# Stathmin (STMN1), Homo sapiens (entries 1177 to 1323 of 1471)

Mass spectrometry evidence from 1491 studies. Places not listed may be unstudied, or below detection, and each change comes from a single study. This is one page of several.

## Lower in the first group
• human iPSC-derived cardiomyocytes; day 60 vs day 5 of maturation, cTnC D65A mutant: 3.6× (n=3)
• human iPSC-derived endothelial cells vs human induced pluripotent stem cells; iPSC-derived endothelial cells (day 21) vs undifferentiated iPSCs: 3.7× (n=3)
• macrophages differentiated from human induced pluripotent stem cells; IFNγ plus LPS (48 h) vs untreated: 1.9× (n=3)
• human Ff-I01 iPSCs differentiated into hepatocyte-like cells in 2D culture; day 17 of differentiation vs day 0 iPSCs: 6.3× (n=2)
• human Ff-I01 iPSCs differentiated into hepatocyte-like cells in 2D culture; day 21 of differentiation vs day 0 iPSCs: 5.8× (n=3)
• human jejunal enteroids derived from adult stem cells; basal-out suspension culture vs Matrigel culture, both in differentiation medium for 6 days: 3.5× (n=4)
• human JeKo-1 mantle cell lymphoma cells with CRISPR activation; CTL019 CAR-T cells (3 days) vs no CAR-T cells, non-targeting control: 2.5× (n=3)
• human JMSU1 bladder cancer cells; erdafitinib-resistant vs parental: 1.8× (n=3)
• human K562 cells with SNORD91A gene inactivated; PMA vs untreated, in SNORD91A-inactivated cells: 1.6× (n=4)
• immortalized human KM155C25 skeletal muscle satellite cells; differentiation day 3 (72 h) vs proliferating myoblasts (day -1): 1.9× (n=3)
• immortalized human KM155C25 skeletal muscle satellite cells; differentiation day 4 (96 h) vs proliferating myoblasts (day -1): 2.3× (n=3)
• human LNCaP prostate cancer cells vs human RWPE-1 benign prostate epithelial cells; LNCaP prostate cancer cells vs benign RWPE-1 cells, both in MEM: 2.4× (n=3)
• human LNCaP cells grown in charcoal-stripped serum medium; 10 nM R1881 vs ethanol vehicle: 4.3× (n=3)
• airway cells laser-microdissected from human lung tissue sections; fibrotic uninvolved airways vs non-fibrotic control airways: quantified only in Non-fibrotic (n=6)
• monocyte-derived myeloid cells from healthy human blood donors vs monocytes from healthy human blood donors; M1 macrophages vs monocytes: 5.9× (n=3)
• monocyte-derived myeloid cells from healthy human blood donors vs monocytes from healthy human blood donors; M2 macrophages vs monocytes: 4.1× (n=3)
• IL-2 expanded human MAIT cells isolated from blood and cultured; stimulation (anti-CD3/CD28, IL-12, IL-18, 18 h) vs IL-2 only: 1.9× (n=4)
• MM134 human lobular carcinoma cell xenograft tumours grown intraductally in mouse mammary glands; ovariectomy with vehicle vs intact mice with vehicle: 2.1× (n=5)
• human MCF7 breast cancer cells; co-culture with MDA-MB-231 cells (24 h, Transwell) vs culture alone: 1.3× (n=3)
• human MCF-7 breast cancer cells; FGF2 (24 h) vs control: 1.7× (n=3)
• human MCF-7 breast cancer cells; FGF4 (24 h) vs control: 1.9× (n=3)
• human MCF7 breast cancer cells; STARD7 shRNA knockdown vs control shRNA: 1.9× (n=3)
• human MCF7 breast cancer cells; tamoxifen-resistant (TAMR) vs parental, both serum-starved and unstimulated: 1.6× (n=3)
• human MCF7 breast cancer cells; tamoxifen-resistant (TAMR) cells with 4-hydroxytamoxifen vs parental cells in normal medium: 1.6× (n=3)
• human MDA-MB-231 breast cancer cells; palbociclib (7 days) vs DMSO, in serum-containing medium: 1.6× (n=2)
• human MDA-MB-231 breast cancer cells; palbociclib (7 days) vs DMSO, serum-free medium for the last 24 h: 1.4× (n=3)
• Mel-167 circulating melanoma tumor cell line with doxycycline-inducible CTTN shRNA; doxycycline-induced CTTN knockdown vs uninduced: 2.5× (n=3)
• human MHH-ES-1 Ewing sarcoma cells with doxycycline-inducible EWSR1-FLI1 shRNA; doxycycline-induced EWSR1-FLI1 knockdown vs untreated: 1.8× (n=3)
• extracellular vesicles secreted by human MOLM-14 acute myeloid leukemia cells; 100 nM crenolanib vs DMSO control: 1.6× (n=3)
• extracellular vesicles secreted by human MOLM-14 acute myeloid leukemia cells; 10 nM crenolanib plus 50 nM HPI-1 vs DMSO control: 1.6× (n=3)
• human NCI-H510 small cell lung cancer cells with doxycycline-inducible ONECUT2; ONECUT2 induction with doxycycline vs uninduced: 1.5× (n=4)
• human OE33 oesophageal adenocarcinoma cells; radioresistant OE33R vs parental radiosensitive OE33P: 1.6× (n=4)
• human PANC-1 pancreatic cancer cells; PRLX-93936 (500 nM, 10 h) vs DMSO: 1.7× (n=3)
• pancreatic cells differentiated in vitro from human embryonic stem cell line HUES8; day 59 duct-like organoids vs day 13 pancreatic progenitors: 2.5× (n=3)
• human PaTu-8902 pancreatic cancer cells; 500 nM brequinar (7 days) vs DMSO: 1.3× (n=3)
• human erythrocytes isolated from peripheral blood vs human circulating reticulocytes isolated from peripheral blood; erythrocytes vs circulating reticulocytes: 57× (n=4)
• human ReNcell neural stem cells differentiated into neurons; day 18 vs day 0 of neuronal induction, 2D culture: 1.4× (n=2)
• human ReNcell neural stem cells differentiated into neurons; day 18 vs day 0 of neuronal induction, 3D culture: 2.3× (n=2)
• human RPE1 cells arrested in G1 with palbociclib; palbociclib 6 days vs 2 days: 1.4× (n=3)
• human SH-SY5Y neuroblastoma cells; retinoic acid in 10% FBS for 6 days vs undifferentiated: 2× (n=3)
• human SH-SY5Y neuroblastoma cells; retinoic acid then retinoic acid plus TPA in 10% FBS for 6 days vs undifferentiated: 1.9× (n=3)
• human SNU-C5 colorectal cancer cells; EPEC-1 TirAA infection (2 h) vs uninfected: 1.3× (n=2)
• human SUM159 breast cancer cells; MZ1-resistant vs parental: 2× (n=4)
• human SW620 colorectal cancer cells; oxaliplatin vs untreated, both with scramble siRNA: 4× (n=3)
• human SW620 colorectal cancer cells; oxaliplatin vs untreated, both with OGT knockdown: 2× (n=3)
• in vitro stimulated primary human T cells; chronic vs acute stimulation at day 6: 2.7× (n=3)
• in vitro stimulated primary human T cells; chronic vs acute stimulation at day 8: 3.7× (n=3)
• formalin-fixed paraffin-embedded testis biopsies from men with azoospermia; Sertoli cell only syndrome vs obstructive azoospermia with normal spermatogenesis: 1.8× (n=9)
• human CAPN2-knockout THP-1 cells; PMA (24 h) vs untreated, in CAPN2 knockout cells: 2.2× (n=4)
• culture supernatant of human THP-1 cells; TNF plus cycloheximide (24 h) vs before treatment: 1.7× (n=4)
• PMA-differentiated human THP-1 macrophages vs human THP-1 cells; PMA-differentiated M0 macrophages vs undifferentiated THP-1 monocytes: 7× (n=3)
• PMA-differentiated human THP-1 macrophages; M1-like polarization (IFN-gamma + LPS) vs M0 macrophages: 1.7× (n=3)
• human naive pluripotent stem cells differentiated in 2D culture toward trophectoderm; 2% DMSO vs N2B27 medium without DMSO: 1.6×
• human U251 glioblastoma cells under continuous temozolomide treatment; temozolomide for 6 days vs untreated: 2.2× (n=5)
• human U251 glioblastoma cells under continuous temozolomide treatment; temozolomide for 10 days vs untreated: 1.6× (n=5)
• human U-2 OS osteosarcoma cells; CPSF6 knockdown vs non-silencing control, both at 39 °C: 1.7× (n=4)
• culture supernatant of human U937 cells; TNF plus Smac mimetic plus IDN-6556 (3 h) vs untreated: 1.5× (n=4)
• culture supernatant of human U937 cells; TNF plus Smac mimetic plus IDN-6556 (7 h) vs untreated: 1.8× (n=4)
• culture supernatant of human U937 cells; IDN-6556 added to TNF plus Smac mimetic (7 h): 1.7× (n=4)
• human U937 promonocytic cells; DON vs untreated: 1.3× (n=3)
• human U937 promonocytic cells; DON plus prostratin vs untreated: 1.4× (n=3)
• primary human umbilical vein endothelial cells (HUVEC); 1 mM glyoxal (48 h) vs untreated: 1.6× (n=4)
• human UM-Chor1 chordoma cells expressing Cas9; TBXT-inhibiting DARPin D4 vs control DARPin E3_5, both with non-targeting sgRNA: 2.3× (n=3)
• human VL-17A cells (HepG2 derivative overexpressing alcohol dehydrogenase and CYP2E1); 100 mM ethanol for 48 h vs untreated: 2.1× (n=5)
• human WaGa Merkel cell carcinoma cells; TA shRNA knockdown vs no knockdown, both with doxycycline for 9 days: 2.3× (n=3)
• human WaGa Merkel cell carcinoma cells; TA shRNA knockdown vs wild type (10 days): 2.9× (n=3)
• laser-microdissected formalin-fixed post-mortem human brain tissue; MS chronic inactive lesion vs control white matter: 3.3× (n=3)

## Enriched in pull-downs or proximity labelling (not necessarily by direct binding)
• streptavidin pull-downs of biotinylated proteins from human A375 melanoma cells expressing TurboID-HMGB2 vs streptavidin pull-downs of biotinylated proteins from human A375 melanoma cells expressing nuclear-localized TurboID; TurboID-HMGB2 pull-down vs nuclear-localized TurboID control: 2.3× (n=3)
• surface-biotinylated proteins from immortalized human astrocyte cell line; biotin-labelled surface pull-down vs no-biotin control: quantified only in Astro biotin (n=3)
• streptavidin pull-downs of biotinylated proteins from human HEK293 Flp-In T-REx cells carrying BirA*-FLAG-HDLBP; BirA*-FLAG-HDLBP induced (doxycycline) vs uninduced, both with biotin: quantified only in HDLBP BioID (n=2)
• streptavidin pull-downs of biotinylated proteins from human HEK293 Flp-In T-REx cells expressing FLAG-TurboID constructs; full-length RNPS1-TurboID vs NLS-TurboID control: quantified only in RNPS1 full-length (n=4)
• streptavidin pull-downs of biotinylated proteins from human HEK293 cells; TurboID-CFTR WT pull-down vs non-transfected cells: quantified only in TurboID-CFTR WT (n=4)
• streptavidin pull-downs of biotinylated proteins from human HEK293 Flp-In T-REx cells; BioID2-RPA3 pull-down vs parental cells without bait, untreated: quantified only in RPA3 untreated (n=3)
• streptavidin-bead pull-downs from human HEK293T cell lysate; chromatosome (unmodified H1.2) pull-down vs empty beads: quantified only in chromatosome unmodified (n=3)
• anti-FLAG pull-downs from human HEK293T cells; NUDT5 Y74F-3xFlag pull-down vs untagged control pull-down: 2.8× (n=3, technical repeats)
• probe-labelled protein enrichments from human HEK293T cells; N3pSof probe (100 µM) vs DMSO: 4× (n=4)
• probe-labelled protein enrichments from human HEK293T cells; N3pSof probe (200 µM) vs DMSO: 6× (n=4)
• anti-FLAG pull-downs from human iPSC-derived neurons; FLAG-Tau V337M pull-down vs no-tag control: 2.1× (n=8)
• anti-FLAG pull-downs from human iPSC-derived neurons; FLAG-Tau P301L pull-down vs no-tag control: 2.1× (n=5)
• streptavidin pull-downs of biotinylated proteins from human Jurkat T cells; Kv1.3-TurboID fusion pull-down vs non-TurboID control pull-down: quantified only in Kv1.3-TurboID (n=3)
• streptavidin pull-downs from human NB4 promyelocytic leukemia cells differentiated with ATRA for 7 days; BirA-KINDLIN3 vs wild type, both with biotin: quantified only in BirA-KINDLIN3 + biotin (n=3)
• surface-biotinylated proteins from human NCH82 glioblastoma cells; biotin-labelled surface pull-down vs no-biotin control: quantified only in NCH82 biotin (n=3)
• surface-biotinylated proteins from human U-87 MG glioblastoma cells; biotin-labelled surface pull-down vs no-biotin control: quantified only in U87 biotin (n=3)

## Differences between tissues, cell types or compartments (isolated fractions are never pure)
• Homo sapiens; primary adipocytes vs stromal vascular fraction: 9.2× lower (n=7)
• extracellular vesicles isolated by density gradient from postmortem brain tissue of individuals with Alzheimer's disease; density fraction 4 (endo-lysosomal-enriched EVs) vs fraction 1 (plasma membrane-enriched EVs): 2.1× lower (n=8)
• extracellular vesicles isolated by density gradient from postmortem brain tissue of individuals with Alzheimer's disease; density fraction 8 vs fraction 1: 2× lower (n=5)
• archival FFPE triple-negative breast cancer tissue, laser-microdissected cellular neighborhoods; immune-enriched vs tumor-enriched cellular neighborhood: 2.5× lower (n=4)
• Homo sapiens culture medium; CAF secretome vs colorectal cancer cell secretome: 1.7× lower (n=9)
• FACS-sorted T cell populations from peripheral blood of healthy adult volunteers; MAIT cells vs non-MAIT CD8+ T cells: 2.8× lower (n=3)
• Homo sapiens CD4+ T cells; nucleus vs cytosol, resting cells: 4.5× lower (n=3)
• Homo sapiens CD4+ T cells; membrane/organelle fraction vs cytosol, resting cells: 3.6× lower (n=3)
• cortical brain tissue of healthy adult humans; isolated cerebral vessels vs bulk cortical tissue: 14× lower (n=4)
• FACS-sorted cells from human cerebral organoids carrying a DCX-YFP reporter; DCX-YFP positive vs negative cells, time point 2: 2.4× higher (n=3)
• microdissected layers of human developing neocortex; cortical plate vs ventricular zone: 2.6× higher (n=4, technical repeats)
• Homo sapiens cultured cells; nucleus vs cytoplasm in mock-infected cells: 7.9× lower (n=4)
• Homo sapiens; cultured fibroblasts vs cultured keratinocytes: 2.3× higher (n=5)
• Homo sapiens; embryonic stem cells vs foreskin fibroblasts: 1.9× higher (n=3)
• laser-capture microdissected formalin-fixed lung tissue from humans; fibroblastic foci vs IPF alveoli: 1.8× higher (n=12)
• Homo sapiens; fibroblasts vs iPSCs: 1.3× lower (n=3)
• Homo sapiens; foreskin fibroblasts vs HS980 embryonic stem cells: 1.4× lower (n=3)
• Homo sapiens foreskin fibroblasts; nuclear vs cytoplasmic fraction, mock-infected: 12× lower (n=3)
• Homo sapiens plasma membrane; HBMEC/ciB vs hCMEC/D3 plasma membrane: 2× higher (n=3)
• Homo sapiens HEK293F cells; nuclear fraction vs cytoplasmic fraction: 11× lower (n=4)
• human HEK293T cells expressing cleavable epitope-tagged REEP5; microsomes vs cell lysate: 1.7× higher (n=3)
• Homo sapiens; HepG2 cells vs PH5CH hepatocytes: 3.3× lower (n=3)
• Homo sapiens; HLE cells vs PH5CH hepatocytes: 1.7× higher (n=3)
• Homo sapiens; HT-29 cells vs iPSCs: 1.8× lower (n=3)
• Homo sapiens; Huh-7 Lunet hepatoma cells vs HEK293 cells: 2.2× higher (n=4)
• Homo sapiens; HUVECs vs iPSCs: 3× lower (n=3)
• Homo sapiens; hiPS cells vs HEK293 cells, both carrying inducible KRAB-dCas9: 2.5× higher (n=3)
• Homo sapiens; KURAMOCHI vs OVSAHO cells: 1.5× higher (n=6)
• Homo sapiens; KURAMOCHI vs NIHOVCAR3 cells: 2.4× higher (n=6)
• Homo sapiens; low-density vs normal-density neutrophils, both after surgery: 2.5× higher (n=4)
• Homo sapiens; MCF-7 vs HEK293 cells: 1.9× lower (n=3)
• extracellular vesicles from human MDA-MB-231 breast cancer cells; MoVes vs small EVs: 2× higher (n=3)
• human neural stem cells; nucleus vs whole cell input: 3.1× lower (n=4)
• human neural stem cells; nucleus vs cytosol: 3.1× lower (n=4)
• Homo sapiens; hSYN1::dTomato+ neurons vs SOX2::EGFP+ progenitors at day 40: 1.9× higher (n=3)
• Homo sapiens; hSYN1::dTomato+ neurons vs SOX2::EGFP+ progenitors at day 60: 1.8× higher (n=3)
• Homo sapiens; hSYN1::dTomato+ neurons vs SOX2::EGFP+ progenitors at day 90: 1.6× higher (n=3)
• Homo sapiens; hSYN1::dTomato+ neurons vs SOX2::EGFP+ progenitors at day 120: 1.5× higher (n=3)
• Homo sapiens; ductal organoids vs exocrine tissue: 5× higher (n=2)
• Homo sapiens; islets vs exocrine tissue, non-pregnant: 2× higher (n=6)
• Homo sapiens; PC3 vs 22RV1 cells, both vehicle controls in full medium: 4.2× lower (n=2)
• Homo sapiens; regulatory T cells vs conventional CD4+ T cells: 2.3× higher (n=3)
• Homo sapiens; RKO cells vs iPSCs: 3.2× lower (n=3)
• Homo sapiens; SCC-25 cells vs HSC-6 cells: 2.2× lower (n=3)
• Homo sapiens; skull vs vertebra: 1.8× lower (n=15)
• formalin-fixed paraffin-embedded mid-gestation human fetal brain tissue (14-16 gestational weeks); spinal cord vs cerebral cortex: 2.3× lower (n=6)
• human SW480 colorectal cancer cells; small extracellular vesicles vs cell lysate: 1.8× lower (n=3)
• human SW480 colorectal cancer cells; large extracellular vesicles vs cell lysate: 1.8× lower (n=3)
• human SW620 colorectal cancer cells; small extracellular vesicles vs cell lysate: 2.8× lower (n=3)
• human SW620 colorectal cancer cells; large extracellular vesicles vs cell lysate: 2.2× lower (n=3)
• human SW620 colorectal cancer cells; small membrane-bound remnants vs cell lysate: 4.4× lower (n=3)
• Homo sapiens trophectoderm stem cells; extracellular vesicles vs whole cell lysate: 2.1× lower (n=6)
• Homo sapiens; whole adipose tissue vs stromal vascular fraction: 1.7× lower (n=7)
• laser-microdissected formalin-fixed post-mortem human brain tissue; white matter vs cortex in control brain: 1.7× higher (n=3)

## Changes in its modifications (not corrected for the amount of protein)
• K100 acetylation (P16949): human HAP1 cells; HDAC3 knockout with catalytically inactive HDAC3 vs wild type: 2.3× lower (n=3)
• K104 acetylation (P16949): human HAP1 cells; HDAC3 knockout with catalytically inactive HDAC3 vs wild type: 2.3× lower (n=3)
• K104 acetylation (P16949): human JJN3 multiple myeloma cells; KANSL2 knockout vs wild type: 2× lower (n=4)
• K119 acetylation (P16949): human HAP1 cells; HDAC3 knockout with catalytically inactive HDAC3 vs wild type: 1.9× lower (n=3)
• K128 acetylation (P16949): human HAP1 cells; MS-275 (3 µM, 24 h) vs untreated: 1.3× lower (n=3)
• K128 acetylation (P16949): human HAP1 cells; HDAC3 knockout with catalytically inactive HDAC3 vs wild type: 2.1× lower (n=3)
• K52 acetylation (P16949): human HAP1 cells; HDAC3 knockout with catalytically inactive HDAC3 vs wild type: 2.5× lower (n=3)
• K53 acetylation (P16949): human HAP1 cells; HDAC3 knockout with catalytically inactive HDAC3 vs wild type: 2.6× lower (n=3)
• K70 acetylation (P16949): human HAP1 cells; HDAC3 knockout with catalytically inactive HDAC3 vs wild type: 2.1× lower (n=3)
• K80 acetylation (P16949): human HAP1 cells; HDAC3 knockout with catalytically inactive HDAC3 vs wild type: 3.4× lower (n=3)